Probable nucleolar protein 5-1 (NOP5-1) in Arabidopsis thaliana

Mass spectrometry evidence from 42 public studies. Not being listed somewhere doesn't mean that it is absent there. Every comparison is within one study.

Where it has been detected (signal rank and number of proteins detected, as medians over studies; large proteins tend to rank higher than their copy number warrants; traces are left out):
• mature pollen; #480 of 3700 (1 study)
• cultured cells; #680 of 3500 (3 studies, 540 to 830)
• cell suspension culture; #800 of 4800 (1 study)
• embryo; #640 of 1900 (1 study)
• whole plant; #1700 of 5600 (4 studies, 1500 to 3000)
• root; #1800 of 5700 (6 studies, 920 to 4600)
• seedling; #2300 of 4900 (12 studies, middle half 1600 to 2800)
• seed; #3100 of 7800 (1 study)
• shoot; #2400 of 4400 (3 studies, 2300 to 2600)

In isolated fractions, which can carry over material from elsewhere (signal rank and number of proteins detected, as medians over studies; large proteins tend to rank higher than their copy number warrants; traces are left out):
• inflorescence, nuclei-enriched extract; #190 of 3200 (1 study)
• root, plasma membrane; #250 of 4800 (1 study)
• cell suspension culture, soluble fraction; #930 of 6000 (1 study)
• cultured cells, clathrin-coated vesicles; #1000 of 3400 (1 study)

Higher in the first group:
• Arabidopsis thaliana suspension cell cultures; phosphate vs phosphate-starved: 1.7× (n=4)
• Arabidopsis thaliana suspension cell cultures; phosphite vs phosphate-starved: 1.6× (n=4)
• leaves of mature rosette of Arabidopsis thaliana; ciaf1-1 mutant vs wild type Col-0: 1.4× (n=2)
• seeds of Arabidopsis thaliana accession Col-0; imbibed (48 h) vs after-ripened seeds, monosomal fraction: 5.5× (n=3)
• seeds of Arabidopsis thaliana accession Col-0; imbibed (48 h) vs freshly harvested seeds, polysomal fraction: 5.2× (n=3)
• seeds of Arabidopsis thaliana accession Cvi-0; imbibed (48 h) vs after-ripened seeds, monosomal fraction: 3.8× (n=3)
• seedlings of Arabidopsis thaliana Col-0; gun1-101 clpc1 double mutant (20 days) vs wild type (11 days): 1.8× (n=3)
• shoots of 14-day-old Arabidopsis thaliana seedlings grown on MS Gelzan plates; proUBQ10::sfGFP-MfnG (OMY-producing) vs wild type: 2.1× (n=3)

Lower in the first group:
• seeds of Arabidopsis thaliana accession Cvi-0 vs seeds of Arabidopsis thaliana accession Col-0; Cvi-0 vs Col-0, imbibed seeds, monosomal fraction: 3.5× (n=3)
• seeds of Arabidopsis thaliana accession Cvi-0 vs seeds of Arabidopsis thaliana accession Col-0; Cvi-0 vs Col-0, imbibed seeds, polysomal fraction: 3.6× (n=3)
• 3-day-old Arabidopsis thaliana seedlings; bpg2 mutant with heterozygous uS10c deletion vs wild type: 1.9× (n=3)
• 15-day-old Arabidopsis thaliana Col-0 seedlings grown on MS agar with 1% sucrose; cycloheximide (24 h) vs no cycloheximide (24 h), wild type: 1.9× (n=5)
• Arabidopsis thaliana Col-0 plants; nitrogen starvation vs control with nitrogen: 6.2× (n=4)
• Arabidopsis thaliana plants; nitrogen starvation vs control with nitrogen, in atg5 knockout: 13× (n=4)
• Arabidopsis thaliana plants; nitrogen starvation vs control with nitrogen, in atg7 knockout: 12× (n=4)
• Arabidopsis thaliana plants; nitrogen starvation vs control with nitrogen, in atg8 nine-gene mutant: quantified only in atg8 control (n=4)

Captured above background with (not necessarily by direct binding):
• anti-GFP immunoprecipitates from nuclei of inflorescence meristems of Arabidopsis thaliana 35S:AP1-GR ap1 cal plants; FUL-GFP pull-down vs control anti-GFP IP without FUL-GFP: quantified only in IM FUL-GFP IP (n=2)
• anti-FLAG immunoprecipitates from crosslinked nuclei of Arabidopsis thaliana seedlings; VRN1-FLAG line #24 IP vs IP in wild type without the transgene: 4× (n=2)
• anti-FLAG immunoprecipitates from crosslinked nuclei of Arabidopsis thaliana seedlings; VRN1-FLAG line #37 IP vs IP in wild type without the transgene: 6.3× (n=2)
• streptavidin pull-downs from 10-day-old Arabidopsis thaliana seedlings; ACINUS-TurboID vs TurboID-YFP control: 3.3× (n=3)
• streptavidin pull-downs from 10-day-old Arabidopsis thaliana seedlings; SR45-TurboID vs TurboID-YFP control: 3× (n=3)
• streptavidin pull-downs from biotin-treated Arabidopsis thaliana seedlings expressing TurboID fusions; RSB-TurboID pull-down vs YFP-TurboID control: 3.6× (n=3)
• streptavidin pull-downs from 7-day-old Arabidopsis thaliana seedlings expressing TurboID-Venus-ROP6 vs streptavidin pull-downs from 7-day-old Arabidopsis thaliana seedlings expressing TurboID-YFP; TurboID-ROP6 pull-down vs TurboID-YFP alone, both IAA-treated: 2.7× (n=3)
• streptavidin bead pull-downs of nucleoplasmic extracts from aerial parts of 14-day-old Arabidopsis thaliana Col-0 plants; pri-miR159a stem-loop RNA pull-down vs empty beads: 6.8× (n=4)

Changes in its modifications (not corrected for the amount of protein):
• K36 ubiquitination (K-ε-GG) (O04658): 10-day-old Arabidopsis thaliana seedlings; dexamethasone (10 µM, 6 h, VND7 induction) vs mock, in VND7-VP16-GR line: 1.9× higher (n=4)